== NCU02113, Ubiquitin carrier protein UBC2 in Neurospora crassa [Q7SDM1] ==

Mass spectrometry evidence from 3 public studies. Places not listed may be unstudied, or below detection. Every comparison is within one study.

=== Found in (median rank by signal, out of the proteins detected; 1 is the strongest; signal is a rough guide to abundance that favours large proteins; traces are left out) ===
* cultured cells	no. 970 of 3200 (2 studies, 840 to 1100)
* conidia	no. 1500 of 3600 (1 study)
* mycelium	no. 1900 of 3600 (1 study)